# Equus caballus NADH dehydrogenase (ubiquinone) Fe-S protein 2, 49kDa (NADH-coenzyme Q reductase) (NDUFS2)

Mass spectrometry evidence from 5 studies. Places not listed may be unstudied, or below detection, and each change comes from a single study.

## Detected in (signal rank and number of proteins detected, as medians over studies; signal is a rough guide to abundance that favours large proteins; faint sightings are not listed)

• right ventricle; no. 140 of 4600 (1 study)
• left ventricle; no. 140 of 3600 (2 studies, 110 to 160)
• right atrium; no. 160 of 3900 (2 studies, 120 to 190)
• left atrium; no. 180 of 3100 (3 studies, 140 to 190)
• common digital extensor tendon; no. 1300 of 3800 (1 study)
• deep digital flexor tendon; no. 1300 of 3900 (1 study)
• superficial digital flexor tendon; no. 1600 of 4600 (1 study)
• myofibroblasts; no. 2200 of 3200 (1 study)